Arabidopsis thaliana At3g25680 (SLH domain protein)

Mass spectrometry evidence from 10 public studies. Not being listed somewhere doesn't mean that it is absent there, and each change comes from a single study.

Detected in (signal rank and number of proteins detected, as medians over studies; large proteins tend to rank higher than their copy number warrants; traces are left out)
* seedling [no. 3000 of 4700 (5 studies, 2700 to 4300)]
* whole plant [no. 4000 of 6300 (3 studies, 2300 to 4500)]
* seed [no. 4900 of 7800 (1 study)]

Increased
* 96 h white light vs 0 h (etiolated), in whole seedlings of Arabidopsis thaliana Col-0 grown 3 days in the dark: 1.7-fold (n=3)